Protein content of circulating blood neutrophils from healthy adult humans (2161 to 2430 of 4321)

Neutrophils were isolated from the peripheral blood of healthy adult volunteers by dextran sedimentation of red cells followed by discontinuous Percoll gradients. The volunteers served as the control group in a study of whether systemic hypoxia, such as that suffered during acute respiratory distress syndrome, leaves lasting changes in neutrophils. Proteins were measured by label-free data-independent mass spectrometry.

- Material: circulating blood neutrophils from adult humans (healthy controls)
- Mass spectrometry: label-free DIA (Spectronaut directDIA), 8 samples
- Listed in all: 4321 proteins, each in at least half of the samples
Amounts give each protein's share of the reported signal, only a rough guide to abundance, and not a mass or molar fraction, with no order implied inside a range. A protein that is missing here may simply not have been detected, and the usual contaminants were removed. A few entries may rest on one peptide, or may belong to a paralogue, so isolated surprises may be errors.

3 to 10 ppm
A1BG (Alpha-1B-glycoprotein); AAK1 (AP2-associated protein kinase 1); ACAD8 (Isobutyryl-CoA dehydrogenase, mitochondrial); ACBD3 (Golgi resident protein GCP60); ACSL5 (Long-chain-fatty-acid--CoA ligase 5); ACSS1 (Acetyl-coenzyme A synthetase 2-like, mitochondrial); ACSS2 (Acetyl-coenzyme A synthetase, cytoplasmic); ADA (Adenosine deaminase); AGAP2 (Arf-GAP with GTPase, ANK repeat and PH domain-containing protein 2); AGK (Acylglycerol kinase, mitochondrial); AHCTF1 (Protein ELYS); AIMP2 (Aminoacyl tRNA synthase complex-interacting multifunctional protein 2); ALG5 (Dolichyl-phosphate beta-glucosyltransferase); ANKRD13D (Ankyrin repeat domain-containing protein 13D); ANXA10 (Annexin A10); AOAH (Acyloxyacyl hydrolase); AOC1 (Diamine oxidase [copper-containing]); ARAP3 (Arf-GAP with Rho-GAP domain, ANK repeat and PH domain-containing protein 3); ARFGEF2 (Brefeldin A-inhibited guanine nucleotide-exchange protein 2); ARL1 (ADP-ribosylation factor-like protein 1); ARL11 (ADP-ribosylation factor-like protein 11); ARPC5L (Actin-related protein 2/3 complex subunit 5-like protein).
ASRGL1 (Isoaspartyl peptidase/L-asparaginase); ATM (Serine-protein kinase ATM); ATP5ME (ATP synthase F(0) complex subunit e, mitochondrial); ATP8B4 (Probable phospholipid-transporting ATPase IM); ATXN3 (Ataxin-3); BABAM2 (BRISC and BRCA1-A complex member 2); BAG6 (Large proline-rich protein BAG6); BICD2 (Protein bicaudal D homolog 2); BLOC1S5 (Biogenesis of lysosome-related organelles complex 1 subunit 5); BRCC3 (Lys-63-specific deubiquitinase BRCC36); C11orf68 (UPF0696 protein C11orf68); CCM2 (Cerebral cavernous malformations 2 protein); CD33 (Myeloid cell surface antigen CD33); CD37 (Leukocyte antigen CD37); CD48 (CD48 antigen); CEBPB (CCAAT/enhancer-binding protein beta); CHCHD2 (Coiled-coil-helix-coiled-coil-helix domain-containing protein 2); CHCHD3 (MICOS complex subunit MIC19); CHID1 (Chitinase domain-containing protein 1); CHMP5 (Charged multivesicular body protein 5); CKAP5 (Cytoskeleton-associated protein 5); CLTCL1 (Clathrin heavy chain 2).
CMTM6 (CKLF-like MARVEL transmembrane domain-containing protein 6); CNBP (CCHC-type zinc finger nucleic acid binding protein); COMMD4 (COMM domain-containing protein 4); COMMD9 (COMM domain-containing protein 9); CORO2A (Coronin-2A); COX6B1 (Cytochrome c oxidase subunit 6B1); CPQ (Carboxypeptidase Q); CPSF1 (Cleavage and polyadenylation specificity factor subunit 1); CRNKL1 (Crooked neck-like protein 1); CTCF (Transcriptional repressor CTCF); CUL4B (Cullin-4B); CUL5 (Cullin-5); CUTC (Copper homeostasis protein cutC homolog); CXCR1 (C-X-C chemokine receptor type 1); CYLD (Ubiquitin carboxyl-terminal hydrolase CYLD); CYTH4 (Cytohesin-4); DARS2 (Aspartate--tRNA ligase, mitochondrial); DCTN3 (Dynactin subunit 3); DDAH1 (N(G),N(G)-dimethylarginine dimethylaminohydrolase 1); DDRGK1 (DDRGK domain-containing protein 1); DEGS1 (Sphingolipid delta(4)-desaturase DES1); DGKZ (Diacylglycerol kinase zeta).
DRG1 (Developmentally-regulated GTP-binding protein 1); DUSP23 (Dual specificity protein phosphatase 23); DYNLL2 (Dynein light chain 2, cytoplasmic); EDC4 (Enhancer of mRNA-decapping protein 4); EEF1E1 (Eukaryotic translation elongation factor 1 epsilon-1); EGLN1 (Egl nine homolog 1); EIF3K (Eukaryotic translation initiation factor 3 subunit K); ERN1 (Serine/threonine-protein kinase/endoribonuclease IRE1); EXOC5 (Exocyst complex component 5); FAAH (Fatty-acid amide hydrolase 1); FAF2 (FAS-associated factor 2); FFAR2 (Free fatty acid receptor 2); FGFR1OP2 (FGFR1 oncogene partner 2); FHL3 (Four and a half LIM domains protein 3); FKBP4 (Peptidyl-prolyl cis-trans isomerase FKBP4); FUCA2 (Plasma alpha-L-fucosidase); GALM (Galactose mutarotase); GALNT1 (Polypeptide N-acetylgalactosaminyltransferase 1); GALT (Galactose-1-phosphate uridylyltransferase); GBF1 (Golgi-specific brefeldin A-resistance guanine nucleotide exchange factor 1); GGA3 (ADP-ribosylation factor-binding protein GGA3); GLTP (Glycolipid transfer protein).
GMPS (GMP synthase [glutamine-hydrolyzing]); GNPAT (Dihydroxyacetone phosphate acyltransferase); GPD1L (Glycerol-3-phosphate dehydrogenase 1-like protein); GPR84 (G-protein coupled receptor 84); GSK3A (Glycogen synthase kinase-3 alpha); GSTM2 (Glutathione S-transferase Mu 2); HACD3 (Very-long-chain (3R)-3-hydroxyacyl-CoA dehydratase 3); HNRNPCL3/HNRNPCL1/HNRNPCL4 (Heterogeneous nuclear ribonucleoprotein C-like 3); HSP90AB3P (Putative heat shock protein HSP 90-beta-3); IFIT3 (Interferon-induced protein with tetratricopeptide repeats 3); IGBP1 (Immunoglobulin-binding protein 1); IKBKG (NF-kappa-B essential modulator); IL1RN (Interleukin-1 receptor antagonist protein); IPO9 (Importin-9); IRAK4 (Interleukin-1 receptor-associated kinase 4); ISG20 (Interferon-stimulated gene 20 kDa protein); ISOC1 (Isochorismatase domain-containing protein 1); ITGA2B (Integrin alpha-IIb); KIAA0513 (Uncharacterized protein KIAA0513); KLC4 (Kinesin light chain 4); LCLAT1 (Lysocardiolipin acyltransferase 1); LETM1 (Mitochondrial proton/calcium exchanger protein).
LRBA (Lipopolysaccharide-responsive and beige-like anchor protein); LTC4S (Leukotriene C4 synthase); M6PR (Cation-dependent mannose-6-phosphate receptor); MACROH2A2 (Core histone macro-H2A.2); MAP2K4 (Dual specificity mitogen-activated protein kinase kinase 4); MCTP2 (Multiple C2 and transmembrane domain-containing protein 2); ME1 (NADP-dependent malic enzyme); MED23 (Mediator of RNA polymerase II transcription subunit 23); MIA2 (Melanoma inhibitory activity protein 2); MRI1 (Methylthioribose-1-phosphate isomerase); MS4A3 (Membrane-spanning 4-domains subfamily A member 3); MTARC1 (Mitochondrial amidoxime-reducing component 1); MTHFS (5-formyltetrahydrofolate cyclo-ligase); MX1 (Interferon-induced GTP-binding protein Mx1); MYD88 (Myeloid differentiation primary response protein MyD88); MYO1E (Unconventional myosin-Ie); NAA15 (N-alpha-acetyltransferase 15, NatA auxiliary subunit); NAGA (Alpha-N-acetylgalactosaminidase); NAPG (Gamma-soluble NSF attachment protein); NCK1 (SH2/SH3 adapter protein NCK1); NCLN (BOS complex subunit NCLN); NDRG1 (Protein NDRG1).
NDUFA10 (NADH dehydrogenase [ubiquinone] 1 alpha subcomplex subunit 10, mitochondrial); NDUFB10 (NADH dehydrogenase [ubiquinone] 1 beta subcomplex subunit 10); NDUFS5 (NADH dehydrogenase [ubiquinone] iron-sulfur protein 5); NDUFV2 (NADH dehydrogenase [ubiquinone] flavoprotein 2, mitochondrial); NFAM1 (NFAT activation molecule 1); NFKB2 (Nuclear factor NF-kappa-B p100 subunit); NHLRC2 (NHL repeat-containing protein 2); NHP2 (H/ACA ribonucleoprotein complex subunit 2); NIF3L1 (NIF3-like protein 1); NRF1 (Nuclear respiratory factor 1); NSUN2 (RNA cytosine C(5)-methyltransferase NSUN2); NUBP1 (Cytosolic Fe-S cluster assembly factor NUBP1); NUBP2 (Cytosolic Fe-S cluster assembly factor NUBP2); NUDT16 (U8 snoRNA-decapping enzyme); NUDT4 (Diphosphoinositol polyphosphate phosphohydrolase 2); NUP85 (Nuclear pore complex protein Nup85); NUP88 (Nuclear pore complex protein Nup88); OXCT1 (Succinyl-CoA:3-ketoacid coenzyme A transferase 1, mitochondrial); OXR1 (Oxidation resistance protein 1); P2RX4 (P2X purinoceptor 4); PAFAH1B3 (Platelet-activating factor acetylhydrolase IB subunit alpha1); PAG1 (Phosphoprotein associated with glycosphingolipid-enriched microdomains 1).
PBDC1 (Protein PBDC1); PCYOX1L (Prenylcysteine oxidase 1-like); PDIA5 (Protein disulfide-isomerase A5); PEPD (Xaa-Pro dipeptidase); PFDN2 (Prefoldin subunit 2); PFDN6 (Prefoldin subunit 6); PHF5A (PHD finger-like domain-containing protein 5A); PHGDH (D-3-phosphoglycerate dehydrogenase); PIGT (GPI-anchor transamidase component PIGT); PIP4K2C (Phosphatidylinositol 5-phosphate 4-kinase type-2 gamma); PLCL2 (Inactive phospholipase C-like protein 2); PLS1 (Plastin-1); PMM2 (Phosphomannomutase 2); POLDIP3 (Polymerase delta-interacting protein 3); POLR2A (DNA-directed RNA polymerase II subunit RPB1); PPIL1 (Peptidyl-prolyl cis-trans isomerase-like 1); PPP1R21 (Protein phosphatase 1 regulatory subunit 21); PRDX4 (Peroxiredoxin-4); PRKAB1 (5'-AMP-activated protein kinase subunit beta-1); PRMT5 (Protein arginine N-methyltransferase 5); PRPF31 (U4/U6 small nuclear ribonucleoprotein Prp31); PRPF4 (U4/U6 small nuclear ribonucleoprotein Prp4).
PSME3 (Proteasome activator complex subunit 3); PTAFR (Platelet-activating factor receptor); PXK (PX domain-containing protein kinase-like protein); QKI (KH domain-containing RNA-binding protein QKI); RAB19 (Ras-related protein Rab-19); RAB3GAP1 (Rab3 GTPase-activating protein catalytic subunit); RAD23A (UV excision repair protein RAD23 homolog A); RANBP3 (Ran-binding protein 3); RBM10 (RNA-binding protein 10); RBM3 (RNA-binding protein 3); RENBP (N-acylglucosamine 2-epimerase); RHOF (Rho-related GTP-binding protein RhoF); RHOT1 (Mitochondrial Rho GTPase 1); RIGI (Antiviral innate immune response receptor RIG-I); RIN3 (Ras and Rab interactor 3); RMC1 (Regulator of MON1-CCZ1 complex); RPL19 (Large ribosomal subunit protein eL19); RPL32 (Large ribosomal subunit protein eL32); RPS29 (Small ribosomal subunit protein uS14); RPS6KA2 (Ribosomal protein S6 kinase alpha-2); SAE1 (SUMO-activating enzyme subunit 1); SAMD9L (Sterile alpha motif domain-containing protein 9-like).
SAMSN1 (SAM domain-containing protein SAMSN-1); SART1 (U4/U6.U5 tri-snRNP-associated protein 1); SCRN2 (Secernin-2); SEC24B (Protein transport protein Sec24B); SEC61B (Protein transport protein Sec61 subunit beta); SEC62 (Translocation protein SEC62); SEH1L (Nucleoporin SEH1); SELENOH (Selenoprotein H); SH2D3C (SH2 domain-containing protein 3C); SKIC8 (Superkiller complex protein 8); SLC12A6 (Solute carrier family 12 member 6); SLC17A5 (Sialin); SLC27A3 (Long-chain fatty acid transport protein 3); SNAP29 (Synaptosomal-associated protein 29); SNRPC (U1 small nuclear ribonucleoprotein C); SNW1 (SNW domain-containing protein 1); SNX12 (Sorting nexin-12); SPCS1 (Signal peptidase complex subunit 1); SPNS1 (Protein spinster homolog 1); SPRYD4 (SPRY domain-containing protein 4); SPTLC1 (Serine palmitoyltransferase 1); SRPK1 (SRSF protein kinase 1).
SRSF4 (Serine/arginine-rich splicing factor 4); STAM (Signal transducing adapter molecule 1); STK38L (Serine/threonine-protein kinase 38-like); STRIP1 (Striatin-interacting protein 1); SYNE3 (Nesprin-3); SYNJ1 (Synaptojanin-1); TACC3 (Transforming acidic coiled-coil-containing protein 3); TAOK1 (Serine/threonine-protein kinase TAO1); TBC1D1 (TBC1 domain family member 1); TBC1D9B (TBC1 domain family member 9B); TBL1XR1 (F-box-like/WD repeat-containing protein TBL1XR1); TFG (Protein TFG); TLE3 (Transducin-like enhancer protein 3); TM6SF1 (Transmembrane 6 superfamily member 1); TM9SF3 (Transmembrane 9 superfamily member 3); TMBIM1 (Protein lifeguard 3); TMC6 (Transmembrane channel-like protein 6); TMCC3 (Transmembrane and coiled-coil domain protein 3); TMEM109 (Voltage-gated monoatomic cation channel TMEM109); TMEM120A (Transmembrane protein 120A); TMEM14C (Transmembrane protein 14C); TMEM167A (Protein kish-A).
TNFRSF1A (Tumor necrosis factor receptor superfamily member 1A); TOMM70 (Mitochondrial import receptor subunit TOM70); TRAPPC12 (Trafficking protein particle complex subunit 12); TRAPPC3 (Trafficking protein particle complex subunit 3); TRAPPC9 (Trafficking protein particle complex subunit 9); TRPV2 (Transient receptor potential cation channel subfamily V member 2); TTLL4 (Tubulin monoglutamylase TTLL4); TUBGCP3 (Gamma-tubulin complex component 3); U2SURP (U2 snRNP-associated SURP motif-containing protein); UBE3C (Ubiquitin-protein ligase E3C); UBTF (Nucleolar transcription factor 1); UBXN1 (UBX domain-containing protein 1); UPP1 (Uridine phosphorylase 1); UQCR10 (Cytochrome b-c1 complex subunit 9); UQCRQ (Cytochrome b-c1 complex subunit 8); USP24 (Ubiquitin carboxyl-terminal hydrolase 24); VAPB (Vesicle-associated membrane protein-associated protein B/C); VBP1 (Prefoldin subunit 3); VCPIP1 (Deubiquitinating protein VCPIP1); VPS26C (Vacuolar protein sorting-associated protein 26C); VPS36 (Vacuolar protein-sorting-associated protein 36); VPS41 (Vacuolar protein sorting-associated protein 41 homolog).
VPS4A (Vacuolar protein sorting-associated protein 4A); VSTM1 (V-set and transmembrane domain-containing protein 1); VTI1B (Vesicle transport through interaction with t-SNAREs homolog 1B); WDR5 (WD repeat-containing protein 5); YIF1B (Protein YIF1B); YY1 (Transcriptional repressor protein YY1).